# Nbdy (Negative regulator of P-body association) in Mus musculus

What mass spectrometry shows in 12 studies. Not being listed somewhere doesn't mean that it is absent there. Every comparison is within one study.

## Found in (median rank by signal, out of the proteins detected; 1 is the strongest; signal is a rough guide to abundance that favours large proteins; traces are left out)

* embryonic cerebral cortex; rank 2000 of 5300 (1 study)
* cerebral cortex; rank 2800 of 7800 (2 studies, 2700 to 2900)
* gastrocnemius muscle; rank 2200 of 4700 (2 studies, 1900 to 2500)
* posterior presomitic mesoderm; rank 3000 of 7400 (1 study)
* cerebellum; rank 2800 of 6500 (2 studies, 2500 to 3100)
* cortical neurons; rank 3400 of 8600 (1 study)
* pancreatic islets; rank 3400 of 5900 (1 study)
* anterior presomitic mesoderm; rank 3900 of 7500 (1 study)
* somites; rank 4400 of 7500 (1 study)
* pancreatic cancer cells; rank 4400 of 7100 (1 study)
* thalamus; rank 5300 of 8800 (1 study)
* lung fibroblasts; rank 4900 of 7100 (1 study)

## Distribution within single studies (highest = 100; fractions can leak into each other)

* posterior presomitic mesoderm 100, anterior presomitic mesoderm 46, somites 38

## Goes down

* voluntary wheel running vs sedentary, female mice at ZT4, in biceps femoris muscle of young mice: 2.6× (n=3)
* beta-cell Vps41 knockout vs floxed control, in pancreatic islets of female mice: 1.7× (n=3)